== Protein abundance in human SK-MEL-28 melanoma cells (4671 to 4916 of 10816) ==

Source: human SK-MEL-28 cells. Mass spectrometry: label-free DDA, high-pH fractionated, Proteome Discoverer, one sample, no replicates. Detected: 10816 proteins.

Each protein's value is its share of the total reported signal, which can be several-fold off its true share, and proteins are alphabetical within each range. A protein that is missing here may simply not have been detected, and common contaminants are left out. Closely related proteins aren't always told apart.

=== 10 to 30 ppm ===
ABCB7 (Iron-sulfur clusters transporter ABCB7, mitochondrial) [O75027]; ABHD11 (sn-1-specific diacylglycerol lipase ABHD11) [Q8NFV4]; ABHD18 (Protein ABHD18) [Q0P651]; ACAD11 (Acyl-CoA dehydrogenase family member 11) [Q709F0]; ACSS3 (Acyl-CoA synthetase short-chain family member 3, mitochondrial) [Q9H6R3]; ADPRH (ADP-ribosylhydrolase ARH1) [P54922]; AGPAT3 (1-acyl-sn-glycerol-3-phosphate acyltransferase gamma) [Q9NRZ7]; AHDC1 (Transcription factor Gibbin) [Q5TGY3]; ALDH1L1 (Cytosolic 10-formyltetrahydrofolate dehydrogenase) [O75891]; AMD1 (S-adenosylmethionine decarboxylase proenzyme) [P17707]; ANTXR1 (Anthrax toxin receptor 1) [Q9H6X2]; ARAP1 (Arf-GAP with Rho-GAP domain, ANK repeat and PH domain-containing protein 1) [Q96P48]; ARHGEF10 (Rho guanine nucleotide exchange factor 10) [O15013]; ARMC1 (Armadillo repeat-containing protein 1) [Q9NVT9]; ARPIN (Arpin) [Q7Z6K5]; ATP5MJ (ATP synthase F(0) complex subunit j, mitochondrial) [P56378]; ATP5MK (ATP synthase F(0) complex subunit k, mitochondrial) [Q96IX5]; ATPAF1 (ATP synthase mitochondrial F1 complex assembly factor 1) [Q5TC12]; BCHE (Cholinesterase) [P06276]; BCL2L1 (Bcl-2-like protein 1) [Q07817]; BEND3 (BEN domain-containing protein 3) [Q5T5X7]; BPHL (Serine hydrolase BPHL) [Q86WA6]; BRCA1 (Breast cancer type 1 susceptibility protein) [P38398].
BRD1 (Bromodomain-containing protein 1) [O95696]; BRD7 (Bromodomain-containing protein 7) [Q9NPI1]; BUB1B (Mitotic checkpoint serine/threonine-protein kinase BUB1 beta) [O60566]; BUD23 (18S rRNA (guanine-N(7))-methyltransferase) [O43709]; C15orf39 (Uncharacterized protein C15orf39) [Q6ZRI6]; C1D (Nuclear nucleic acid-binding protein C1D) [Q13901]; CASC3 (Protein CASC3) [O15234]; CCDC25 (Coiled-coil domain-containing protein 25) [Q86WR0]; CCNB1 (G2/mitotic-specific cyclin-B1) [P14635]; CD55 (Complement decay-accelerating factor) [P08174]; CDC34 (Ubiquitin-conjugating enzyme E2 R1) [P49427]; CDCA3 (Cell division cycle-associated protein 3) [Q99618]; CDK5RAP1 (Mitochondrial tRNA methylthiotransferase CDK5RAP1) [Q96SZ6]; CDKAL1 (Threonylcarbamoyladenosine tRNA methylthiotransferase) [Q5VV42]; CENPP (Centromere protein P) [Q6IPU0]; CFAP20 (Cilia- and flagella-associated protein 20) [Q9Y6A4]; CHCHD1 (Small ribosomal subunit protein mS37) [Q96BP2]; CHCHD4 (Mitochondrial intermembrane space import and assembly protein 40) [Q8N4Q1]; CHD7 (Chromodomain-helicase-DNA-binding protein 7) [Q9P2D1]; CHST14 (Carbohydrate sulfotransferase 14) [Q8NCH0]; CIAO3 (Cytosolic iron-sulfur assembly component 3) [Q9H6Q4]; CIC (Protein capicua homolog) [Q96RK0]; CIZ1 (Cip1-interacting zinc finger protein) [Q9ULV3].
CLSTN1 (Calsyntenin-1) [O94985]; CNOT10 (CCR4-NOT transcription complex subunit 10) [Q9H9A5]; CNOT4 (CCR4-NOT transcription complex subunit 4) [O95628]; CNOT7 (CCR4-NOT transcription complex subunit 7) [Q9UIV1]; COMMD4 (COMM domain-containing protein 4) [Q9H0A8]; COQ7 (NADPH-dependent 3-demethoxyubiquinone 3-hydroxylase, mitochondrial) [Q99807]; CREBBP (CREB-binding protein) [Q92793]; CSNK1E (Casein kinase I isoform epsilon) [P49674]; CXorf38 (Uncharacterized protein CXorf38) [Q8TB03]; CYP1B1 (Cytochrome P450 1B1) [Q16678]; CYTH2 (Cytohesin-2) [Q99418]; DAB2IP (Disabled homolog 2-interacting protein) [Q5VWQ8]; DCAF8 (DDB1- and CUL4-associated factor 8) [Q5TAQ9]; DHX32 (Putative pre-mRNA-splicing factor ATP-dependent RNA helicase DHX32) [Q7L7V1]; DNMBP (Dynamin-binding protein) [Q6XZF7]; DTNBP1 (Dysbindin) [Q96EV8]; EEPD1 (Endonuclease/exonuclease/phosphatase family domain-containing protein 1) [Q7L9B9]; EIF2AK3 (Eukaryotic translation initiation factor 2-alpha kinase 3) [Q9NZJ5]; ELP2 (Elongator complex protein 2) [Q6IA86]; EMC4 (ER membrane protein complex subunit 4) [Q5J8M3]; ENTPD6 (Ectonucleoside triphosphate diphosphohydrolase 6) [O75354]; EPB41L5 (Band 4.1-like protein 5) [Q9HCM4]; EPHA4 (Ephrin type-A receptor 4) [P54764].
EYA3 (Protein phosphatase EYA3) [Q99504]; EZH2 (Histone-lysine N-methyltransferase EZH2) [Q15910]; FAM111A (Serine protease FAM111A) [Q96PZ2]; FAM177A1 (Protein FAM177A1) [Q8N128]; FAM3A (Protein FAM3A) [P98173]; FBXO11 (F-box only protein 11) [Q86XK2]; FBXO22 (F-box only protein 22) [Q8NEZ5]; FNBP4 (Formin-binding protein 4) [Q8N3X1]; FNTB (Protein farnesyltransferase subunit beta) [P49356]; FZD6 (Frizzled-6) [O60353]; GAN (Gigaxonin) [Q9H2C0]; GLE1 (mRNA export factor GLE1) [Q53GS7]; GMFB (Glia maturation factor beta) [P60983]; GOLGA7 (Golgin subfamily A member 7) [Q7Z5G4]; GPD1L (Glycerol-3-phosphate dehydrogenase 1-like protein) [Q8N335]; GPT2 (Alanine aminotransferase 2) [Q8TD30]; GRAMD1A (Protein Aster-A) [Q96CP6]; HAUS2 (HAUS augmin-like complex subunit 2) [Q9NVX0]; HAUS5 (HAUS augmin-like complex subunit 5) [O94927]; HIRIP3 (HIRA-interacting protein 3) [Q9BW71]; HOMER1 (Homer protein homolog 1) [Q86YM7]; HOOK2 (Protein Hook homolog 2) [Q96ED9]; IGFBP7 (Insulin-like growth factor-binding protein 7) [Q16270].
IGSF3 (Immunoglobulin superfamily member 3) [O75054]; INTS10 (Integrator complex subunit 10) [Q9NVR2]; INTS5 (Integrator complex subunit 5) [Q6P9B9]; INTS9 (Integrator complex subunit 9) [Q9NV88]; IRAK1 (Interleukin-1 receptor-associated kinase 1) [P51617]; IRS2 (Insulin receptor substrate 2) [Q9Y4H2]; ITFG1 (T-cell immunomodulatory protein) [Q8TB96]; KAT8 (Histone acetyltransferase KAT8) [Q9H7Z6]; KCMF1 (E3 ubiquitin-protein ligase KCMF1) [Q9P0J7]; KCNN4 (Intermediate conductance calcium-activated potassium channel protein 4) [O15554]; KLHL7 (Kelch-like protein 7) [Q8IXQ5]; LAMA1 (Laminin subunit alpha-1) [P25391]; LATS1 (Serine/threonine-protein kinase LATS1) [O95835]; LENG8 (Leukocyte receptor cluster member 8) [Q96PV6]; LIN7C (Protein lin-7 homolog C) [Q9NUP9]; LRCH2 (Leucine-rich repeat and calponin homology domain-containing protein 2) [Q5VUJ6]; LSM8 (U6 snRNA-associated Sm-like protein LSm8) [O95777]; LSR (Lipolysis-stimulated lipoprotein receptor) [Q86X29]; MAD2L1BP (MAD2L1-binding protein) [Q15013]; MARF1 (Meiosis regulator and mRNA stability factor 1) [Q9Y4F3]; MB21D2 (Nucleotidyltransferase MB21D2) [Q8IYB1]; MCF2L (Guanine nucleotide exchange factor DBS) [O15068]; MED16 (Mediator of RNA polymerase II transcription subunit 16) [Q9Y2X0].
MED24 (Mediator of RNA polymerase II transcription subunit 24) [O75448]; MELK (Maternal embryonic leucine zipper kinase) [Q14680]; METTL26 (Methyltransferase-like 26) [Q96S19]; MFSD12 (Major facilitator superfamily domain-containing protein 12) [Q6NUT3]; MGMT (Methylated-DNA--protein-cysteine methyltransferase) [P16455]; MMTAG2 (Multiple myeloma tumor-associated protein 2) [Q9BU76]; MORF4L1 (Mortality factor 4-like protein 1) [Q9UBU8]; MRPL21 (Large ribosomal subunit protein bL21m) [Q7Z2W9]; MRPS33 (Small ribosomal subunit protein mS33) [Q9Y291]; MTIF3 (Translation initiation factor IF-3, mitochondrial) [Q9H2K0]; MTMR3 (Phosphatidylinositol-3,5-bisphosphate 3-phosphatase MTMR3) [Q13615]; MTO1 (5-taurinomethyluridine-[tRNA] synthase subunit MTO1, mitochondrial) [Q9Y2Z2]; MTSS2 (Protein MTSS 2) [Q765P7]; MVD (Diphosphomevalonate decarboxylase) [P53602]; N4BP1 (NEDD4-binding protein 1) [O75113]; NAA16 (N-alpha-acetyltransferase 16, NatA auxiliary subunit) [Q6N069]; NADK (NAD kinase) [O95544]; NEK1 (Serine/threonine-protein kinase Nek1) [Q96PY6]; NKTR (NK-tumor recognition protein) [P30414]; NLRP2 (NACHT, LRR and PYD domains-containing protein 2) [Q9NX02]; NOSTRIN (Nostrin) [Q8IVI9]; NOVA2 (RNA-binding protein Nova-2) [Q9UNW9]; NRDE2 (Nuclear exosome regulator NRDE2) [Q9H7Z3].
NSD3 (Histone-lysine N-methyltransferase NSD3) [Q9BZ95]; NSL1 (Kinetochore-associated protein NSL1 homolog) [Q96IY1]; NSMCE1 (Non-structural maintenance of chromosomes element 1 homolog) [Q8WV22]; NSMCE3 (Non-structural maintenance of chromosomes element 3 homolog) [Q96MG7]; NSMCE4A (Non-structural maintenance of chromosomes element 4 homolog A) [Q9NXX6]; NSRP1 (Nuclear speckle splicing regulatory protein 1) [Q9H0G5]; NUB1 (NEDD8 ultimate buster 1) [Q9Y5A7]; NUDT15 (Nucleotide triphosphate diphosphatase NUDT15) [Q9NV35]; ODR4 (Protein odr-4 homolog) [Q5SWX8]; OPA3 (Optic atrophy 3 protein) [Q9H6K4]; OSBPL6 (Oxysterol-binding protein-related protein 6) [Q9BZF3]; OTUD5 (OTU domain-containing protein 5) [Q96G74]; P2RX4 (P2X purinoceptor 4) [Q99571]; PARS2 (Probable proline--tRNA ligase, mitochondrial) [Q7L3T8]; PDCD2 (Programmed cell death protein 2) [Q16342]; PDE3B (cGMP-inhibited 3',5'-cyclic phosphodiesterase 3B) [Q13370]; PDF (Peptide deformylase, mitochondrial) [Q9HBH1]; PEX1 (Peroxisomal ATPase PEX1) [O43933]; PEX5 (Peroxisomal targeting signal 1 receptor) [P50542]; PHKA1 (Phosphorylase b kinase regulatory subunit alpha, skeletal muscle isoform) [P46020]; PHLPP1 (PH domain leucine-rich repeat-containing protein phosphatase 1) [O60346]; PIGO (GPI ethanolamine phosphate transferase 3, catalytic subunit) [Q8TEQ8]; PKP2 (Plakophilin-2) [Q99959].
PLEKHF1 (Pleckstrin homology domain-containing family F member 1) [Q96S99]; PLEKHG4 (Puratrophin-1) [Q58EX7]; PMS2 (Mismatch repair endonuclease PMS2) [P54278]; PNKD (Probable thioesterase PNKD) [Q8N490]; POLE4 (DNA polymerase epsilon subunit 4) [Q9NR33]; POLR2D (DNA-directed RNA polymerase II subunit RPB4) [O15514]; POLR2L (DNA-directed RNA polymerases I, II, and III subunit RPABC5) [P62875]; POLR3F (DNA-directed RNA polymerase III subunit RPC6) [Q9H1D9]; POLR3G (DNA-directed RNA polymerase III subunit RPC7) [O15318]; PPP4R3B (Serine/threonine-protein phosphatase 4 regulatory subunit 3B) [Q5MIZ7]; PPTC7 (Protein phosphatase PTC7 homolog) [Q8NI37]; PRCP (Lysosomal Pro-X carboxypeptidase) [P42785]; PRKAG1 (5'-AMP-activated protein kinase subunit gamma-1) [P54619]; PTDSS1 (Phosphatidylserine synthase 1) [P48651]; PTGR2 (Prostaglandin reductase 2) [Q8N8N7]; PTP4A1 (Protein tyrosine phosphatase type IVA 1) [Q93096]; PYROXD1 (Pyridine nucleotide-disulfide oxidoreductase domain-containing protein 1) [Q8WU10]; RAB11FIP1 (Rab11 family-interacting protein 1) [Q6WKZ4]; RAB34 (Ras-related protein Rab-34) [Q9BZG1]; RAF1 (RAF proto-oncogene serine/threonine-protein kinase) [P04049]; RANBP10 (Ran-binding protein 10) [Q6VN20]; RAP1A (Ras-related protein Rap-1A) [P62834]; RBBP8NL (RBBP8 N-terminal-like protein) [Q8NC74].
RBM15B (Putative RNA-binding protein 15B) [Q8NDT2]; RBX1 (E3 ubiquitin-protein ligase RBX1) [P62877]; RELB (Transcription factor RelB) [Q01201]; RERE (Arginine-glutamic acid dipeptide repeats protein) [Q9P2R6]; RFX1 (MHC class II regulatory factor RFX1) [P22670]; RFX5 (DNA-binding protein RFX5) [P48382]; RIN1 (Ras and Rab interactor 1) [Q13671]; RINT1 (RAD50-interacting protein 1) [Q6NUQ1]; RIOK3 (Serine/threonine-protein kinase RIO3) [O14730]; RNF13 (E3 ubiquitin-protein ligase RNF13) [O43567]; RPP38 (Ribonuclease P protein subunit p38) [P78345]; RPS19BP1 (Active regulator of SIRT1) [Q86WX3]; RRP36 (Ribosomal RNA processing protein 36 homolog) [Q96EU6]; RSBN1 (Lysine-specific demethylase 9) [Q5VWQ0]; RSPRY1 (RING finger and SPRY domain-containing protein 1) [Q96DX4]; S100A16 (Protein S100-A16) [Q96FQ6]; SDE2 (Splicing regulator SDE2) [Q6IQ49]; SELENOT (Thioredoxin reductase-like selenoprotein T) [P62341]; SFN (14-3-3 protein sigma) [P31947]; SFT2D2 (Vesicle transport protein SFT2B) [O95562]; SKP2 (S-phase kinase-associated protein 2) [Q13309]; SLC30A7 (Zinc transporter 7) [Q8NEW0]; SLC30A9 (Proton-coupled zinc antiporter SLC30A9, mitochondrial) [Q6PML9].
SLC39A6 (Zinc transporter ZIP6) [Q13433]; SLC39A7 (Zinc transporter SLC39A7) [Q92504]; SMIM12 (Small integral membrane protein 12) [Q96EX1]; SNAPIN (SNARE-associated protein Snapin) [O95295]; SPAG7 (Sperm-associated antigen 7) [O75391]; STX18 (Syntaxin-18) [Q9P2W9]; STX6 (Syntaxin-6) [O43752]; SUPT4H1 (Transcription elongation factor SPT4) [P63272]; SUPT7L (STAGA complex 65 subunit gamma) [O94864]; SYTL4 (Synaptotagmin-like protein 4) [Q96C24]; TANGO2 (Transport and Golgi organization protein 2 homolog) [Q6ICL3]; TEX30 (Testis-expressed protein 30) [Q5JUR7]; TIMM9 (Mitochondrial import inner membrane translocase subunit Tim9) [Q9Y5J7]; TMA16 (Translation machinery-associated protein 16) [Q96EY4]; TMBIM1 (Protein lifeguard 3) [Q969X1]; TMED5 (Transmembrane emp24 domain-containing protein 5) [Q9Y3A6]; TMEM87B (Transmembrane protein 87B) [Q96K49]; TNFAIP8L1 (Tumor necrosis factor alpha-induced protein 8-like protein 1) [Q8WVP5]; TRAF6 (TNF receptor-associated factor 6) [Q9Y4K3]; TRAPPC11 (Trafficking protein particle complex subunit 11) [Q7Z392]; TRAPPC5 (Trafficking protein particle complex subunit 5) [Q8IUR0]; TRIM63 (E3 ubiquitin-protein ligase TRIM63) [Q969Q1]; TRMT5 (tRNA (guanine(37)-N(1))-methyltransferase) [Q32P41].
TSC1 (Hamartin) [Q92574]; TTF1 (Transcription termination factor 1) [Q15361]; TTI2 (TELO2-interacting protein 2) [Q6NXR4]; TYW3 (tRNA wybutosine-synthesizing protein 3 homolog) [Q6IPR3]; UBA52 (Ubiquitin-ribosomal protein eL40 fusion protein) [P62987]; UBE2G1 (Ubiquitin-conjugating enzyme E2 G1) [P62253]; UBP1 (Upstream-binding protein 1) [Q9NZI7]; USP13 (Ubiquitin carboxyl-terminal hydrolase 13) [Q92995]; VRK2 (Serine/threonine-protein kinase VRK2) [Q86Y07]; WDR54 (WD repeat-containing protein 54) [Q9H977]; WDR7 (WD repeat-containing protein 7) [Q9Y4E6]; YTHDF1 (YTH domain-containing family protein 1) [Q9BYJ9]; ZHX1 (Zinc fingers and homeoboxes protein 1) [Q9UKY1]; ZKSCAN1 (Zinc finger protein with KRAB and SCAN domains 1) [P17029]; ZNF644 (Zinc finger protein 644) [Q9H582]; ZZZ3 (ZZ-type zinc finger-containing protein 3) [Q8IYH5].